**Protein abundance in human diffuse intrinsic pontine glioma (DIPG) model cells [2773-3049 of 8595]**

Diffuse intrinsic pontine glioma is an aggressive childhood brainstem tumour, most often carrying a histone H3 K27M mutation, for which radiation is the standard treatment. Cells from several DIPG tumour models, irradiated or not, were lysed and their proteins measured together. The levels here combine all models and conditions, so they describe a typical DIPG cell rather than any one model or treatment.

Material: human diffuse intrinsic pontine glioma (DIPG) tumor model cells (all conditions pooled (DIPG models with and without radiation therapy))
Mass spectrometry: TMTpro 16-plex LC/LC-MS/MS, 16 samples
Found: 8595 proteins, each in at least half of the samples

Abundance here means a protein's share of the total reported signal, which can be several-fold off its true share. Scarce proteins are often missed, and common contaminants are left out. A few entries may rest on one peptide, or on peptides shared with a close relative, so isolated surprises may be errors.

Rank,Gene name,Accession,Name,Amount (ppm)
2773,GOLPH3,Q9H4A6,Golgi phosphoprotein 3,40
2774,ARFGEF1,Q9Y6D6,Brefeldin A-inhibited guanine nucleotide-exchange protein 1,40
2775,TROPH,D4YW74,Polytrophin,40
2776,SYNE2,A0A0A0MRE3,Nesprin-2,40
2777,DERPC,P0CG12,Decreased expression in renal and prostate cancer protein,40
2778,ANKHD1,Q8IWZ3,Ankyrin repeat and KH domain-containing protein 1,40
2779,KIF4A,O95239,Chromosome-associated kinesin KIF4A,40
2780,TRMT6,Q9UJA5,tRNA (adenine(58)-N(1))-methyltransferase non-catalytic subunit TRM6,40
2781,TKFC,Q3LXA3,Triokinase/FMN cyclase,40
2782,CCDC91,Q7Z6B0,Coiled-coil domain-containing protein 91,40
2783,CDH2,P19022,Cadherin-2,40
2784,NTPCR,Q9BSD7,Cancer-related nucleoside-triphosphatase,40
2785,NEDD8-MDP1,E9PL57,NEDD8,40
2786,MICAL1,Q8TDZ2,[F-actin]-monooxygenase MICAL1,40
2787,RANBP6,O60518,Ran-binding protein 6,40
2788,CLUH,O75153,Clustered mitochondria protein homolog,40
2789,M0R2C6,M0R2C6,Seryl-tRNA synthetase,40
2790,MRPL37,Q9BZE1,Large ribosomal subunit protein mL37,40
2791,ELOA,Q14241,Elongin-A,40
2792,PSPH,P78330,Phosphoserine phosphatase,40
2793,NSD3,Q9BZ95,Histone-lysine N-methyltransferase NSD3,40
2794,NUP35,Q8NFH5,Nucleoporin NUP35,40
2795,NAA25,Q14CX7,"N-alpha-acetyltransferase 25, NatB auxiliary subunit",40
2796,B4E2S3,B4E2S3,cDNA FLJ56561,40
2797,PAPOLA,P51003,Poly(A) polymerase alpha,40
2798,SMAD1,Q15797,Mothers against decapentaplegic homolog 1,40
2799,VPS45,Q9NRW7,Vacuolar protein sorting-associated protein 45,40
2800,UPF2,Q9HAU5,Regulator of nonsense transcripts 2,40
2801,IRF2,P14316,Interferon regulatory factor 2,40
2802,WDR77,Q9BQA1,Methylosome protein WDR77,40
2803,SMARCAD1,Q9H4L7,SWI/SNF-related matrix-associated actin-dependent regulator of chromatin subfamily A containing DEAD/H box 1,40
2804,SARS2,Q9NP81,"Serine--tRNA ligase, mitochondrial",40
2805,ATG7,O95352,Ubiquitin-like modifier-activating enzyme ATG7,40
2806,HS1BP3,Q53T59,HCLS1-binding protein 3,40
2807,DPH5,Q9H2P9,Diphthine methyl ester synthase,40
2808,NDUFS4,O43181,"NADH dehydrogenase [ubiquinone] iron-sulfur protein 4, mitochondrial",40
2809,GPD1L,Q8N335,Glycerol-3-phosphate dehydrogenase 1-like protein,40
2810,MALSU1,Q96EH3,Mitochondrial assembly of ribosomal large subunit protein 1,40
2811,BROX,Q5VW32,BRO1 domain-containing protein BROX,40
2812,PPME1,Q9Y570,Protein phosphatase methylesterase 1,40
2813,ABHD14B,Q96IU4,Putative protein-lysine deacylase ABHD14B,40
2814,TMOD2,Q9NZR1,Tropomodulin-2,40
2815,PEX19,P40855,Peroxisomal biogenesis factor 19,40
2816,DDX41,Q9UJV9,Probable ATP-dependent RNA helicase DDX41,40
2817,STAG1,Q8WVM7,Cohesin subunit SA-1,40
2818,LOC402478,A0A090N8G7,Similar to RP9 protein,40
2819,DCPS,Q96C86,m7GpppX diphosphatase,40
2820,DHX30,Q7L2E3,ATP-dependent RNA helicase DHX30,40
2821,PNO1,Q9NRX1,RNA-binding protein PNO1,39
2822,EXOC3,O60645,Exocyst complex component 3,39
2823,CBX8,Q9HC52,Chromobox protein homolog 8,39
2824,MRRF,Q96E11,"Ribosome-recycling factor, mitochondrial",39
2825,CENPO,Q9BU64,Centromere protein O,39
2826,B4GAT1,O43505,"Beta-1,4-glucuronyltransferase 1",39
2827,UBXN7,O94888,UBX domain-containing protein 7,39
2828,DCUN1D5,Q9BTE7,DCN1-like protein 5,39
2829,PLA2G4A,P47712,Cytosolic phospholipase A2,39
2830,FGFR1OP2,Q9NVK5,FGFR1 oncogene partner 2,39
2831,UTRN,P46939,Utrophin,39
2832,CDK5,Q00535,Cyclin-dependent kinase 5,39
2833,ANK2,A0A5F9ZH58,Ankyrin-2,39
2834,ATG5,Q9H1Y0,Autophagy protein 5,39
2835,NUDT3,O95989,Diphosphoinositol polyphosphate phosphohydrolase 1,39
2836,GMFG,O60234,Glia maturation factor gamma,39
2837,C9orf78,Q9NZ63,Splicing factor C9orf78,39
2838,TMPPE,Q6ZT21,Transmembrane protein with metallophosphoesterase domain,39
2839,TBC1D13,Q9NVG8,TBC1 domain family member 13,39
2840,RAB3GAP1,Q15042,Rab3 GTPase-activating protein catalytic subunit,39
2841,POLD2,P49005,DNA polymerase delta subunit 2,39
2842,ECE1,P42892,Endothelin-converting enzyme 1,39
2843,CD2AP,Q9Y5K6,CD2-associated protein,39
2844,PRKAA1,Q13131,5'-AMP-activated protein kinase catalytic subunit alpha-1,39
2845,ARMC6,Q6NXE6,Armadillo repeat-containing protein 6,39
2846,POLE3,Q9NRF9,DNA polymerase epsilon subunit 3,39
2847,NCAN,O14594,Neurocan core protein,39
2848,GRIPAP1,Q4V328,GRIP1-associated protein 1,39
2849,STMN3,Q9NZ72,Stathmin-3,39
2850,BRD4,O60885,Bromodomain-containing protein 4,39
2851,DKFZp779O048,Q7Z683,Uncharacterized protein DKFZp779O048,39
2852,FLYWCH2,Q96CP2,FLYWCH family member 2,39
2853,LSAMP,Q13449,Limbic system-associated membrane protein,39
2854,LEMD2,Q8NC56,LEM domain-containing protein 2,39
2855,SEC23B,Q15437,Protein transport protein Sec23B,39
2856,PRKAR2B,P31323,cAMP-dependent protein kinase type II-beta regulatory subunit,39
2857,PPM1B,O75688,Protein phosphatase 1B,39
2858,CROCC2,H7BZ55,Ciliary rootlet coiled-coil protein 2,39
2859,NUP88,Q99567,Nuclear pore complex protein Nup88,39
2860,PDPK1,O15530,3-phosphoinositide-dependent protein kinase 1,39
2861,NOP53,Q9NZM5,Ribosome biogenesis protein NOP53,39
2862,CTCF,P49711,Transcriptional repressor CTCF,39
2863,APOL2,Q9BQE5,Apolipoprotein L2,39
2864,RIC8A,Q9NPQ8,Chaperone Ric-8A,39
2865,IDE,P14735,Insulin-degrading enzyme,39
2866,RCL1,Q9Y2P8,RNA 3'-terminal phosphate cyclase-like protein,39
2867,TMT1B,Q6UX53,Thiol S-methyltransferase TMT1B,39
2868,CRAT,P43155,Carnitine O-acetyltransferase,39
2869,IGFBP2,P18065,Insulin-like growth factor-binding protein 2,39
2870,RUSF1,Q96GQ5,RUS family member 1,39
2871,ISY1,Q9ULR0,Pre-mRNA-splicing factor ISY1 homolog,39
2872,ADO,Q96SZ5,2-aminoethanethiol dioxygenase,39
2873,ADO_64564744_295aa,ADO_64564744_295aa,,39
2874,SERPINB6,P35237,Serpin B6,39
2875,NDUFAF4,Q9P032,NADH dehydrogenase [ubiquinone] 1 alpha subcomplex assembly factor 4,39
2876,ZPR1,O75312,Zinc finger protein ZPR1,39
2877,FAM114A1,Q8IWE2,Protein NOXP20,39
2878,PEX14,O75381,Peroxisomal membrane protein PEX14,39
2879,QSOX2,Q6ZRP7,Sulfhydryl oxidase 2,39
2880,SMC1B,Q8NDV3,Structural maintenance of chromosomes protein 1B,39
2881,DNMT3A,Q9Y6K1,DNA (cytosine-5)-methyltransferase 3A,39
2882,CRNKL1,Q9BZJ0,Crooked neck-like protein 1,39
2883,RABEP1,Q15276,Rab GTPase-binding effector protein 1,39
2884,WASHC3,Q9Y3C0,WASH complex subunit 3,39
2885,NIT2,Q9NQR4,Omega-amidase NIT2,38
2886,HAT1,O14929,Histone acetyltransferase type B catalytic subunit,38
2887,PRMT3,O60678,Protein arginine N-methyltransferase 3,38
2888,MRPL15,Q9P015,Large ribosomal subunit protein uL15m,38
2889,STRN3,Q13033,Striatin-3,38
2890,ASCC1,Q8N9N2,Activating signal cointegrator 1 complex subunit 1,38
2891,SRGAP2,O75044,SLIT-ROBO Rho GTPase-activating protein 2,38
2892,STX5,Q13190,Syntaxin-5,38
2893,GALNT1,Q10472,Polypeptide N-acetylgalactosaminyltransferase 1,38
2894,MYCBP,Q99417,c-Myc-binding protein,38
2895,ENDOD1,O94919,Endonuclease domain-containing 1 protein,38
2896,EHMT1,Q9H9B1,Histone-lysine N-methyltransferase EHMT1,38
2897,SLC39A7,Q92504,Zinc transporter SLC39A7,38
2898,ZC3HC1,Q86WB0,Zinc finger C3HC-type protein 1,38
2899,CHTF18,Q8WVB6,Chromosome transmission fidelity protein 18 homolog,38
2900,HMGCLL1,Q8TB92,"3-hydroxy-3-methylglutaryl-CoA lyase, cytoplasmic",38
2901,H0Y858,H0Y858,Toll-like receptor 9,38
2902,APPL1,Q9UKG1,DCC-interacting protein 13-alpha,38
2903,AUP1,Q9Y679,Lipid droplet-regulating VLDL assembly factor AUP1,38
2904,VPS53,Q5VIR6,Vacuolar protein sorting-associated protein 53 homolog,38
2905,EPS8,Q12929,Epidermal growth factor receptor kinase substrate 8,38
2906,PCGF2,P35227,Polycomb group RING finger protein 2,38
2907,REXO2,Q9Y3B8,"Oligoribonuclease, mitochondrial",38
2908,GPX7,Q96SL4,Glutathione peroxidase 7,38
2909,TMX2,Q9Y320,Thioredoxin-related transmembrane protein 2,38
2910,HEBP1,Q9NRV9,Heme-binding protein 1,38
2911,BRCC3,P46736,Lys-63-specific deubiquitinase BRCC36,38
2912,INTS1,Q8N201,Integrator complex subunit 1,38
2913,MON2,Q7Z3U7,Protein MON2 homolog,38
2914,P3H1,Q32P28,Prolyl 3-hydroxylase 1,38
2915,MDC1,Q14676,Mediator of DNA damage checkpoint protein 1,38
2916,DFFA,O00273,DNA fragmentation factor subunit alpha,38
2917,AP3M2,P53677,AP-3 complex subunit mu-2,38
2918,MRPL2,Q5T653,Large ribosomal subunit protein uL2m,38
2919,CHMP3,Q9Y3E7,Charged multivesicular body protein 3,38
2920,PEX5,P50542,Peroxisomal targeting signal 1 receptor,38
2921,JUND,P17535,Transcription factor JunD,38
2922,ARFIP2,P53365,Arfaptin-2,38
2923,ACBD7,Q8N6N7,Acyl-CoA-binding domain-containing protein 7,38
2924,DCP1A,Q9NPI6,mRNA-decapping enzyme 1A,38
2925,TAOK1,Q7L7X3,Serine/threonine-protein kinase TAO1,38
2926,NUP42,O15504,Nucleoporin NUP42,38
2927,RIDA,P52758,2-iminobutanoate/2-iminopropanoate deaminase,38
2928,CAMK1D,Q8IU85,Calcium/calmodulin-dependent protein kinase type 1D,38
2929,LPP,Q93052,Lipoma-preferred partner,38
2930,PDCL3,Q9H2J4,Phosducin-like protein 3,38
2931,POLR1C,O15160,DNA-directed RNA polymerases I and III subunit RPAC1,38
2932,ERO1A,Q96HE7,ERO1-like protein alpha,38
2933,B7Z388,B7Z388,"cDNA FLJ56564, highly similar to Mitogen-activated protein kinase kinase kinase kinase 4",38
2934,CLASP2,O75122,CLIP-associating protein 2,38
2935,TBC1D5,Q92609,TBC1 domain family member 5,38
2936,VAT1,Q99536,Synaptic vesicle membrane protein VAT-1 homolog,38
2937,IWS1,Q96ST2,Protein IWS1 homolog,38
2938,ANKRD17,O75179,Ankyrin repeat domain-containing protein 17,37
2939,CDK9,P50750,Cyclin-dependent kinase 9,37
2940,GUK1,Q16774,Guanylate kinase,37
2941,QPRT,Q15274,Nicotinate-nucleotide pyrophosphorylase [carboxylating],37
2942,HBS1L,Q9Y450,HBS1-like protein,37
2943,C11orf68,Q9H3H3,UPF0696 protein C11orf68,37
2944,CD63,P08962,CD63 antigen,37
2945,DERA,Q9Y315,Deoxyribose-phosphate aldolase,37
2946,MAP4K4,O95819,Mitogen-activated protein kinase kinase kinase kinase 4,37
2947,USP8,P40818,Ubiquitin carboxyl-terminal hydrolase 8,37
2948,ARL2,P36404,ADP-ribosylation factor-like protein 2,37
2949,PEPD,P12955,Xaa-Pro dipeptidase,37
2950,CLCN3,P51790,H(+)/Cl(-) exchange transporter 3,37
2951,MRPS35,P82673,Small ribosomal subunit protein mS35,37
2952,TPPP3,Q9BW30,Tubulin polymerization-promoting protein family member 3,37
2953,BCCIP,Q9P287,BRCA2 and CDKN1A-interacting protein,37
2954,SLC35B2,Q8TB61,Adenosine 3'-phospho 5'-phosphosulfate transporter 1,37
2955,GTF3C2,Q8WUA4,General transcription factor 3C polypeptide 2,37
2956,RBM22,Q9NW64,Pre-mRNA-splicing factor RBM22,37
2957,KIF4B,Q2VIQ3,Chromosome-associated kinesin KIF4B,37
2958,ARHGEF1,Q92888,Rho guanine nucleotide exchange factor 1,37
2959,MRI1,Q9BV20,Methylthioribose-1-phosphate isomerase,37
2960,FDFT1,P37268,Squalene synthase,37
2961,MRPL9,Q9BYD2,Large ribosomal subunit protein bL9m,37
2962,NDUFA5,Q16718,NADH dehydrogenase [ubiquinone] 1 alpha subcomplex subunit 5,37
2963,PCCA,P05165,"Propionyl-CoA carboxylase alpha chain, mitochondrial",37
2964,DOCK1,Q14185,Dedicator of cytokinesis protein 1,37
2965,B3KPV9,B3KPV9,Brain-specific angiogenesis inhibitor 1-associated protein 2,37
2966,KANK1,Q14678,KN motif and ankyrin repeat domain-containing protein 1,37
2967,SNX27,Q96L92,Sorting nexin-27,37
2968,MVP,Q14764,Major vault protein,37
2969,FNBP1,Q96RU3,Formin-binding protein 1,37
2970,HELLS,Q9NRZ9,Lymphoid-specific helicase,37
2971,DHODH,Q02127,"Dihydroorotate dehydrogenase (quinone), mitochondrial",37
2972,NUBP2,Q9Y5Y2,Cytosolic Fe-S cluster assembly factor NUBP2,37
2973,MRPL53,Q96EL3,Large ribosomal subunit protein mL53,37
2974,CRK,P46108,Adapter molecule crk,37
2975,PALLD,Q8WX93,Palladin,37
2976,GAP43,P17677,Neuromodulin,37
2977,ORC3,Q9UBD5,Origin recognition complex subunit 3,37
2978,MRPL18,Q9H0U6,Large ribosomal subunit protein uL18m,37
2979,PLOD2,O00469,"Procollagen-lysine,2-oxoglutarate 5-dioxygenase 2",37
2980,TRMT1,Q9NXH9,tRNA (guanine(26)-N(2))-dimethyltransferase,37
2981,SNX18,Q96RF0,Sorting nexin-18,37
2982,WDHD1,O75717,WD repeat and HMG-box DNA-binding protein 1,37
2983,PHAX,Q9H814,Phosphorylated adapter RNA export protein,37
2984,ANAPC7,Q9UJX3,Anaphase-promoting complex subunit 7,37
2985,PAK1,Q13153,Serine/threonine-protein kinase PAK 1,37
2986,BAG3,O95817,BAG family molecular chaperone regulator 3,37
2987,RALA,P11233,Ras-related protein Ral-A,37
2988,DHRS7,Q9Y394,Dehydrogenase/reductase SDR family member 7,37
2989,RNASEH2A,O75792,Ribonuclease H2 subunit A,37
2990,SNRNP27,Q8WVK2,U4/U6.U5 small nuclear ribonucleoprotein 27 kDa protein,37
2991,HECTD1,A0A087X2H1,HECT-type E3 ubiquitin transferase,37
2992,TMEM9B,Q9NQ34,Transmembrane protein 9B,37
2993,LARP4B,Q92615,La-related protein 4B,37
2994,ITPR1,Q14643,"Inositol 1,4,5-trisphosphate-gated calcium channel ITPR1",37
2995,GABPB1,Q06547,GA-binding protein subunit beta-1,37
2996,SLC25A20,O43772,Mitochondrial carnitine/acylcarnitine carrier protein,37
2997,CCDC22,O60826,Coiled-coil domain-containing protein 22,37
2998,ELAC2,Q9BQ52,Zinc phosphodiesterase ELAC protein 2,37
2999,EHMT2,Q96KQ7,Histone-lysine N-methyltransferase EHMT2,37
3000,PDLIM3,Q53GG5,PDZ and LIM domain protein 3,37
3001,FAM98B,Q52LJ0,Protein FAM98B,37
3002,PYCR2,Q96C36,Pyrroline-5-carboxylate reductase 2,37
3003,ABHD16A,O95870,Phosphatidylserine lipase ABHD16A,37
3004,MRPS28,Q9Y2Q9,Small ribosomal subunit protein bS1m,37
3005,WIZ,O95785,Protein Wiz,36
3006,CDK11A,Q9UQ88,Cyclin-dependent kinase 11A,36
3007,PBRM1,Q86U86,Protein polybromo-1,36
3008,ANKFY1,Q9P2R3,Rabankyrin-5,36
3009,FOXK2,Q01167,Forkhead box protein K2,36
3010,RNF213,Q63HN8,E3 ubiquitin-protein ligase RNF213,36
3011,EHD2,Q9NZN4,EH domain-containing protein 2,36
3012,OSGEP,Q9NPF4,tRNA N6-adenosine threonylcarbamoyltransferase,36
3013,RNASEH2B,Q5TBB1,Ribonuclease H2 subunit B,36
3014,BPTF,Q12830,Nucleosome-remodeling factor subunit BPTF,36
3015,UQCR10,Q9UDW1,Cytochrome b-c1 complex subunit 9,36
3016,VPS26A,O75436,Vacuolar protein sorting-associated protein 26A,36
3017,STAT2,P52630,Signal transducer and activator of transcription 2,36
3018,B4DP93,B4DP93,Major vault protein,36
3019,RAPH1,C9K0J5,"Ras association (RalGDS/AF-6) and pleckstrin homology domains 1, isoform CRA_b",36
3020,LZTS1,Q9Y250,Leucine zipper putative tumor suppressor 1,36
3021,SRGAP2C,P0DJJ0,SLIT-ROBO Rho GTPase-activating protein 2C,36
3022,POGLUT3,Q7Z4H8,Protein O-glucosyltransferase 3,36
3023,NOP16,Q9Y3C1,Nucleolar protein 16,36
3024,DCTD,P32321,Deoxycytidylate deaminase,36
3025,MRPL27,Q9P0M9,Large ribosomal subunit protein bL27m,36
3026,ELMO2,Q96JJ3,Engulfment and cell motility protein 2,36
3027,GTF2B,Q00403,Transcription initiation factor IIB,36
3028,NAT10,Q9H0A0,RNA cytidine acetyltransferase,36
3029,RBBP5,Q15291,Retinoblastoma-binding protein 5,36
3030,SEH1L,Q96EE3,Nucleoporin SEH1,36
3031,BCAM,P50895,Basal cell adhesion molecule,36
3032,RNPEP,Q9H4A4,Aminopeptidase B,36
3033,RBM42,Q9BTD8,RNA-binding protein 42,36
3034,RDH14,Q9HBH5,Retinol dehydrogenase 14,36
3035,SGPL1,O95470,Sphingosine-1-phosphate lyase 1,36
3036,POLR3B,Q9NW08,DNA-directed RNA polymerase III subunit RPC2,36
3037,MRTFB,Q9ULH7,Myocardin-related transcription factor B,36
3038,TNKS1BP1,Q9C0C2,182 kDa tankyrase-1-binding protein,36
3039,TPX2,Q9ULW0,Targeting protein for Xklp2,36
3040,ERI1,Q8IV48,3'-5' exoribonuclease 1,36
3041,KIF1A,A0A3B3IT28,Kinesin-like protein KIF1A,36
3042,COQ9,O75208,"Ubiquinone biosynthesis protein COQ9, mitochondrial",36
3043,CDC23,Q9UJX2,Cell division cycle protein 23 homolog,36
3044,RBM28,Q9NW13,RNA-binding protein 28,36
3045,TMEM11,P17152,"Transmembrane protein 11, mitochondrial",36
3046,NSMCE4A,Q9NXX6,Non-structural maintenance of chromosomes element 4 homolog A,36
3047,BCAP29,H7C5E2,B-cell receptor-associated protein,36
3048,HEXIM1,O94992,Protein HEXIM1,36
3049,RABGGTA,Q92696,Geranylgeranyl transferase type-2 subunit alpha,36